Title: TUB1 – Tubulin alpha chain, Candida albicans

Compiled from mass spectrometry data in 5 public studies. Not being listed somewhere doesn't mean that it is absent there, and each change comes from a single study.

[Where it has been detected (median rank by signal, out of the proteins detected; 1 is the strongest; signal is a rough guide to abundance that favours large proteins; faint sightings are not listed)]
bone marrow-derived macrophages (Mus musculus with Candida albicans) — no. 530 of 9300 (1 study)
cultured cells — no. 390 of 3600 (3 studies, 220 to 450)

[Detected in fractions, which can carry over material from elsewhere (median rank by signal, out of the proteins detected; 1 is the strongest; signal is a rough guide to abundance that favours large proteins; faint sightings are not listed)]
cultured cells, mitochondria — no. 330 of 2000 (1 study)

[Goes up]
Lee medium vs YNB minimal medium [Candida albicans SC5314 cells]: 2.1× (n=4)
Spider medium vs YNB minimal medium [Candida albicans SC5314 cells]: 2× (n=4)